## EPB41 Protein 4.1 in Homo sapiens (entries 1 to 232 of 931)

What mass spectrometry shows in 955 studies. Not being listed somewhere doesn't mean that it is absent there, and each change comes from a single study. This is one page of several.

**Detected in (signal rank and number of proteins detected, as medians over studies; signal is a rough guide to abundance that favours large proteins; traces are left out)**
- infected red blood cells (Plasmodium falciparum with Homo sapiens): rank 19 of 1900 (1 study)
- reticulocytes: rank 33 of 1200 (1 study)
- red blood cells: rank 23 of 490 (9 studies, middle half 20 to 33)
- bone marrow reticulocytes: rank 63 of 1700 (1 study)
- blood: rank 55 of 950 (3 studies, 30 to 180)
- intervertebral disc: rank 68 of 1400 (1 study)
- iPSC-derived neural cells: rank 180 of 8300 (1 study)
- temporal artery: rank 140 of 4200 (1 study)
- iPSC-derived midbrain progenitor cells: rank 230 of 6700 (1 study)
- lymph node perfusate: rank 120 of 1500 (1 study)
- iPSC-derived neuronal cells: rank 280 of 7600 (1 study)
- epithelium overlying fibroblastic foci: rank 170 of 2500 (1 study)
- occipital artery: rank 220 of 4200 (1 study)
- lens: rank 100 of 880 (2 studies, 95 to 110)
- K029A cells: rank 310 of 6600 (1 study)
- thrombus: rank 170 of 1800 (2 studies, 93 to 240)
- Ewing sarcoma cells: rank 360 of 7300 (1 study)
- cancer cell lines: rank 380 of 7300 (1 study)
- A673 cells: rank 350 of 5900 (2 studies, 240 to 460)
- intervertebral disc (Homo sapiens with Mycobacterium tuberculosis): rank 210 of 1400 (1 study)
- mural thrombus: rank 230 of 1700 (1 study)
- H1944 cells: rank 290 of 2700 (1 study)
- skeletal muscle interstitial fluid: rank 110 of 380 (1 study)
- pluripotent stem cell-derived neurons: rank 380 of 4100 (1 study)
- cerebral thrombus: rank 140 of 530 (1 study)
- H460 cells: rank 510 of 6500 (1 study)
- SNU-423 cells: rank 520 of 6600 (1 study)
- naive T cells: rank 480 of 5400 (1 study)
- memory T cells: rank 510 of 5500 (1 study)
- SEM cells: rank 620 of 8100 (1 study)
- KBM-7 cells: rank 610 of 7500 (1 study)
- sonicate fluid: rank 310 of 1900 (2 studies, 220 to 400)
- CD4+CCR6+ T cells: rank 510 of 5000 (1 study)
- spleen: rank 440 of 3200 (1 study)
- T-ALL cells: rank 680 of 7500 (1 study)
- HEL92.1.7 cells: rank 610 of 5800 (1 study)
- JJN-3 cells: rank 770 of 8400 (1 study)
- OCI-Ly1 cells: rank 770 of 7900 (1 study)
- umbilical cord blood: rank 400 of 2200 (1 study)
- pleura: rank 650 of 5500 (1 study)
- Ewing sarcoma xenograft tumors (Homo sapiens with Mus musculus): rank 680 of 5600 (1 study)
- B cells: rank 610 of 4400 (2 studies, 250 to 970)
- jaw bone: rank 130 of 190 (1 study)
- K562 cells: rank 720 of 5900 (24 studies, middle half 570 to 1000)
- parietal cortex: rank 580 of 3700 (1 study)
- 451Lu cells: rank 600 of 4000 (1 study)
- NCI-H929 cells: rank 890 of 8500 (1 study)
- RC-K8 cells: rank 850 of 7800 (1 study)
- induced neurons: rank 750 of 5900 (5 studies, 180 to 900)
- skull: rank 680 of 4200 (2 studies, 560 to 810)
- GP2d cells: rank 830 of 6200 (1 study)
- TEX cells: rank 870 of 6800 (1 study)
- retina: rank 680 of 4100 (2 studies, 520 to 840)
- CD4+ T cells: rank 930 of 7700 (3 studies, 340 to 1400)
- temporal lobe: rank 660 of 3800 (1 study)
- NCI-H660 cells: rank 1000 of 9500 (1 study)
- HCT-15 cells: rank 820 of 5400 (1 study)
- vertebra: rank 850 of 5700 (1 study)
- iPSC-derived cortical neurons: rank 830 of 5500 (2 studies, 550 to 1100)
- anterior lens capsule: rank 840 of 5500 (1 study)
- regulatory T cells: rank 640 of 3100 (1 study)
- thoracic aorta: rank 950 of 6800 (1 study)
- surgical drain fluid: rank 470 of 1700 (1 study)
- pelvis: rank 850 of 5400 (1 study)
- drain fluid: rank 440 of 1500 (1 study)
- breast: rank 890 of 5900 (3 studies, 590 to 1700)
- JeKo-1 cells: rank 870 of 5500 (1 study)
- neural stem cells: rank 1100 of 8400 (2 studies, 590 to 1600)
- RS4;11 cells: rank 910 of 5800 (1 study)
- MEG-01 cells: rank 1000 of 7300 (2 studies)
- neural progenitor cells: rank 1000 of 7300 (3 studies, 500 to 1900)
- blood neutrophils: rank 780 of 4000 (7 studies, 210 to 2800)
- thymus: rank 680 of 3100 (1 study)
- tonsil: rank 880 of 5000 (1 study)
- embryoid bodies: rank 1100 of 7200 (1 study)
- UT-7 cells: rank 970 of 5900 (1 study)
- sural nerve: rank 390 of 920 (1 study)
- chronic lymphocytic leukemia cells: rank 800 of 3800 (3 studies, 390 to 1400)
- meninges: rank 680 of 2800 (2 studies, 630 to 740)
- stem cell-derived cerebral organoids: rank 980 of 5600 (1 study)
- skull bone marrow: rank 870 of 4300 (1 study)
- retinal pigment epithelium: rank 1100 of 7100 (1 study)
- medulloblastoma tumor: rank 1200 of 8300 (1 study)
- leukocytes: rank 400 of 880 (1 study)
- peripheral blood mononuclear cells: rank 1000 of 5900 (5 studies, 470 to 1400)
- ME-1 cells: rank 1000 of 5800 (1 study)
- subcutaneous adipose tissue: rank 750 of 3100 (4 studies, 510 to 860)
- neural stem cell spheroids: rank 700 of 2600 (1 study)
- occipital cortex: rank 840 of 3800 (1 study)
- meningioma: rank 450 of 1100 (1 study)
- conventional CD4+ T cells: rank 750 of 3000 (1 study)
- pelvis bone marrow: rank 1000 of 5500 (1 study)
- kidney tubulointerstitium: rank 1200 of 6800 (1 study)
- CD8+ T cells: rank 680 of 2400 (2 studies, 460 to 910)
- medulloblastoma: rank 1300 of 7700 (2 studies, 1200 to 1400)
- HEK293T cells (Homo sapiens with Severe acute respiratory syndrome coronavirus 2): rank 1100 of 5200 (1 study)
- iPSC-derived dopaminergic neurons: rank 1400 of 8800 (1 study)
- CD3+ T cells: rank 820 of 3100 (1 study)
- peripheral blood AML blasts: rank 1100 of 5500 (1 study)
- VCaP cells: rank 1200 of 6300 (2 studies, 1000 to 1300)
- SW48 cells: rank 860 of 3400 (1 study)
- CD34+ hematopoietic stem/progenitor cells: rank 1200 of 7000 (1 study)
- 293T cells (Homo sapiens with Severe acute respiratory syndrome coronavirus 2): rank 1300 of 7600 (1 study)
- HMy2.C1R cells: rank 1300 of 7700 (1 study)
- blood serum: rank 560 of 1300 (1 study)
- CD4+ CAR-T cells: rank 1100 of 5100 (1 study)
- lung: rank 910 of 3400 (9 studies, middle half 700 to 1100)
- iPSC-derived retinal pigment epithelium: rank 1400 of 7600 (1 study)
- SET-2 cells: rank 1200 of 5900 (1 study)
- embryonic stem cells: rank 1400 of 7100 (6 studies, 480 to 3100)
- MOLT-4 cells: rank 1200 of 5600 (2 studies, 1100 to 1300)
- HFFF2 cells: rank 1300 of 6700 (1 study)
- cerebellum: rank 990 of 3700 (4 studies, 750 to 1200)
- blood plasma: rank 470 of 840 (1 study)
- bile: rank 740 of 2000 (2 studies, 650 to 820)
- gingival crevicular fluid (Homo sapiens with microbial community): rank 810 of 2500 (1 study)
- platelets: rank 980 of 3500 (5 studies, 560 to 1100)
- adrenal medulla: rank 820 of 2400 (1 study)
- vertebra bone marrow: rank 1200 of 5400 (1 study)
- metastatic pancreatic ductal adenocarcinoma tumor: rank 1400 of 7000 (1 study)
- induced regulatory T cells: rank 990 of 3500 (1 study)
- HAP1 cells: rank 1400 of 7100 (10 studies, middle half 1100 to 2000)
- blood platelets: rank 860 of 2600 (2 studies, 730 to 980)
- wound fluid: rank 470 of 750 (1 study)
- naive B cells: rank 980 of 3300 (2 studies, 860 to 1100)
- Huh7 xenograft tumor (Homo sapiens with Mus musculus): rank 1100 of 4400 (1 study)
- ovarian tumor: rank 1500 of 7300 (3 studies, 1400 to 2300)
- Hep3B2.1-7 cells: rank 1400 of 6600 (1 study)
- MEL202 R625G-DEG cells: rank 1500 of 7900 (1 study)
- soleus muscle: rank 1200 of 4700 (2 studies, 830 to 1500)
- SK-N-BE(2) cells: rank 1400 of 6600 (2 studies, 1100 to 1700)
- testis: rank 1300 of 5700 (1 study)
- iPSC-derived neurons: rank 1400 of 6800 (6 studies, 450 to 2200)
- Kasumi-1 cells: rank 1200 of 4500 (3 studies, 970 to 2700)
- HEK293T cells: rank 1300 of 5300 (45 studies, middle half 980 to 2000)
- SK-N-BE(2) cells (Homo sapiens with Human alphaherpesvirus 3): rank 1300 of 5600 (1 study)
- P12-ICHIKAWA cells: rank 1000 of 3300 (1 study)
- SH-SY5Y cells: rank 1500 of 7300 (14 studies, middle half 1100 to 2000)
- KG-1 cells: rank 1400 of 6000 (1 study)
- iPSC-derived cardiac cells: rank 1500 of 6800 (1 study)
- T-REx-293 cells: rank 1500 of 7100 (2 studies, 1300 to 1700)
- LOUCY cells: rank 1100 of 3600 (1 study)
- osteosarcoma cells: rank 1500 of 7100 (1 study)
- neuroblastoma cells: rank 950 of 2700 (2 studies, 550 to 1400)
- neutrophils: rank 1000 of 3100 (4 studies, 840 to 2000)
- skin-derived mast cells: rank 1200 of 4100 (1 study)
- HPB-ALL cells: rank 1100 of 3200 (1 study)
- HEL cells: rank 1400 of 5500 (1 study)
- SKM-1 cells: rank 1400 of 6000 (1 study)
- iPSC-derived podocytes: rank 1100 of 3400 (1 study)
- blastocyst: rank 1400 of 5800 (1 study)
- SD-1 cells: rank 1400 of 5700 (1 study)
- monocytes (Homo sapiens with Zika virus): rank 1000 of 2800 (1 study)
- HFFF2 cells (Homo sapiens with Human betaherpesvirus 5): rank 1600 of 6800 (1 study)
- HL-60 cells: rank 1300 of 4800 (4 studies, 530 to 2600)
- acute myeloid leukemia cells: rank 1200 of 4300 (1 study)
- melanoma tumor: rank 990 of 2700 (1 study)
- NT2-D1 cells: rank 1300 of 4800 (1 study)
- Huh7 cells (Homo sapiens with MERS coronavirus): rank 1600 of 6900 (1 study)
- lentoid bodies: rank 1800 of 8700 (1 study)
- melanoma: rank 1700 of 7300 (3 studies, 1400 to 4800)
- visceral adipose tissue: rank 920 of 2300 (3 studies, 810 to 1300)
- KYSE-270 cells: rank 1800 of 8300 (1 study)
- germinal vesicle oocytes: rank 1500 of 6000 (1 study)
- HEK293 cells: rank 1500 of 6000 (42 studies, middle half 1100 to 2100)
- CCRF-CEM cells: rank 1200 of 3600 (1 study)
- LS180 cells: rank 2100 of 11000 (1 study)
- tumor: rank 1600 of 6200 (1 study)
- PLB-985 cells: rank 1500 of 5900 (1 study)
- Jurkat cells: rank 1600 of 6200 (17 studies, middle half 1300 to 2300)
- SeAx cells: rank 1200 of 3500 (1 study)
- telencephalic organoids: rank 1500 of 5900 (1 study)
- PEER cells: rank 1200 of 3400 (1 study)
- MM.1S cells: rank 1500 of 5400 (7 studies, 590 to 2300)
- liver spheroids: rank 1600 of 5900 (1 study)
- glioblastoma cells: rank 1600 of 6400 (5 studies, 880 to 6800)
- pancreatic neuroendocrine neoplasm: rank 1700 of 7000 (1 study)
- ALL-SIL cells: rank 1200 of 3300 (1 study)
- Ramos cells: rank 1500 of 5500 (4 studies, 1200 to 2100)
- induced pluripotent stem cells: rank 1800 of 7300 (17 studies, middle half 1400 to 2300)
- intestine: rank 1000 of 2400 (2 studies, 660 to 1300)
- Expi293F cells: rank 1200 of 3400 (1 study)
- AML cells: rank 1500 of 5400 (2 studies, 1300 to 1800)
- PL-21 cells: rank 1600 of 5700 (1 study)
- 2-cell embryo: rank 1600 of 6100 (1 study)
- HSB-2 cells: rank 1200 of 3300 (1 study)
- DLD-1 cells: rank 1500 of 5200 (6 studies, 260 to 4400)
- honeycomb cyst airway: rank 1200 of 3500 (1 study)
- medulla oblongata: rank 1100 of 2900 (1 study)
- KMS-34 cells: rank 1400 of 4700 (1 study)
- cerebral organoids: rank 1600 of 5700 (8 studies, middle half 1400 to 1800)
- MKL-1 cells (Homo sapiens with Merkel cell polyomavirus): rank 1300 of 3900 (1 study)
- SW620 cells: rank 1700 of 6500 (5 studies, 550 to 2100)
- KM12L4a cells: rank 1600 of 5600 (1 study)
- activated CD4+ T cells: rank 1300 of 3400 (1 study)
- EOL-1 cells: rank 1700 of 5900 (1 study)
- prostate tumor xenograft: rank 850 of 1500 (1 study)
- SU-DIPGXIII cells: rank 1100 of 2600 (1 study)
- T cells: rank 1400 of 3900 (6 studies, 920 to 1700)
- cortical organoids: rank 1500 of 4900 (4 studies, 900 to 3100)
- fibroblastic foci: rank 1100 of 2700 (1 study)
- HCCLM3 cells: rank 1700 of 5800 (1 study)
- bone marrow plasma cells: rank 1600 of 4900 (2 studies, 920 to 2200)
- U937 cells: rank 1700 of 5800 (5 studies, 1400 to 2500)
- SW480 and SW620 cells: rank 1300 of 3700 (1 study)
- AMO-1 cells: rank 1600 of 5300 (1 study)
- TT cells: rank 2000 of 8100 (1 study)
- T2 cells: rank 1500 of 4700 (1 study)
- 293T cells: rank 1600 of 5400 (2 studies, 1300 to 2000)
- kidney organoids: rank 1300 of 3500 (1 study)
- OCI-AML5 cells: rank 1700 of 5900 (1 study)
- midbrain organoids: rank 1500 of 4400 (2 studies, 770 to 2200)
- cultured cancer cells: rank 2100 of 8300 (1 study)
- KARPAS-45 cells: rank 1300 of 3400 (1 study)
- mobilized peripheral blood CD34+ cells: rank 2100 of 8300 (1 study)
- KG-1a cells: rank 1800 of 6000 (1 study)
- 1321N1 cells: rank 2400 of 11000 (1 study)
- hepatocytes: rank 1500 of 4300 (6 studies, 630 to 2700)
- paraganglioma: rank 1400 of 3500 (1 study)
- NBL-S cells: rank 1400 of 3900 (1 study)
- iPSC-derived macrophages: rank 1900 of 6400 (2 studies, 540 to 3200)
- craniopharyngioma: rank 1400 of 3600 (1 study)
- iPSC-derived midbrain dopaminergic neurons: rank 1900 of 6800 (2 studies, 1800 to 2000)
- BE(2)-C cells: rank 2000 of 7400 (1 study)
- left atrium: rank 1700 of 5300 (1 study)
- A2780 cells: rank 2100 of 7600 (2 studies, 1800 to 2400)
- adrenal gland: rank 1900 of 6300 (3 studies, 1600 to 2100)
- induced hepatocytes: rank 1900 of 5900 (1 study)
- Huh7 cells (Homo sapiens with SARS coronavirus): rank 2000 of 6500 (1 study)
- brain organoids (Homo sapiens with Oropouche virus): rank 1800 of 5200 (1 study)
- infrarenal aorta: rank 1200 of 2300 (1 study)
- 1411H cells: rank 1100 of 2100 (1 study)